## Trypanosoma cruzi C4B63_75g84 – Putative trans-sialidase, Group VII

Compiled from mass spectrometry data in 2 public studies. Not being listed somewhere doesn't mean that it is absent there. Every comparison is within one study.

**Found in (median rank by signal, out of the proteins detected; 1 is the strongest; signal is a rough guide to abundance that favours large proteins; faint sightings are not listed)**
cultured cells  #1700 of 3300 (1 study)
trypomastigotes  #1400 of 2300 (1 study)

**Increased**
cell-derived trypomastigotes vs epimastigotes — Trypanosoma cruzi Sylvio X10 cell culture-derived trypomastigotes from infected H9-C2 cardiomyocyte cultures vs Trypanosoma cruzi Sylvio X10 epimastigotes from axenic culture — 21-fold (n=4)